Title: SLC39A14 (Solute carrier family 39 member 14) in Chlorocebus sabaeus

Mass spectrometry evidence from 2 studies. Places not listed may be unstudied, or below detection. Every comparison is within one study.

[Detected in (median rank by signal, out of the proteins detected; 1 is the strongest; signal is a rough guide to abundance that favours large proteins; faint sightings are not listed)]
Vero E6 cells (Chlorocebus sabaeus with Severe acute respiratory syndrome coronavirus 2)	#3100 of 6100 (1 study)
Vero E6 cells	#4000 of 6100 (1 study)

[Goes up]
SARS-CoV-2 infection (24 h) vs mock, in Vero E6 African green monkey kidney cells: 1.4-fold (n=3)

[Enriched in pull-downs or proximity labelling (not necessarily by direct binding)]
GFP-Rac1 P29S/Q61L pull-down vs GFP alone, in anti-GFP pull-downs from transfected COS7 cells: quantified only in Rac1 P29S/Q61L (n=3)